== Biliverdin reductase B (BLVRB) in Equus caballus ==

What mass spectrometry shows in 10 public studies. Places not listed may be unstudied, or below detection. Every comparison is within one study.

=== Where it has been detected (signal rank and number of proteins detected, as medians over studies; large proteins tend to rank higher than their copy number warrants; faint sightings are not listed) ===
* right ventricle: rank 270 of 4600 (1 study)
* right atrium: rank 290 of 3900 (2 studies, 230 to 350)
* superficial digital flexor tendon: rank 340 of 4600 (1 study)
* left ventricle: rank 300 of 3600 (2 studies, 240 to 370)
* endometrium: rank 240 of 2000 (1 study)
* left atrium: rank 310 of 3100 (3 studies, 240 to 410)
* deep digital flexor tendon: rank 360 of 3900 (1 study)
* common digital extensor tendon: rank 360 of 3800 (1 study)
* articular cartilage: rank 400 of 3000 (1 study)
* dental pulp: rank 240 of 880 (1 study)
* synovial fluid: rank 290 of 670 (1 study)
* myofibroblasts: rank 1200 of 3200 (1 study)

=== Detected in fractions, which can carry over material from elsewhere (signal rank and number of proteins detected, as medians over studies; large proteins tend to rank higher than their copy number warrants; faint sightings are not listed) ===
* blood plasma, depleted of abundant proteins: rank 200 of 930 (1 study)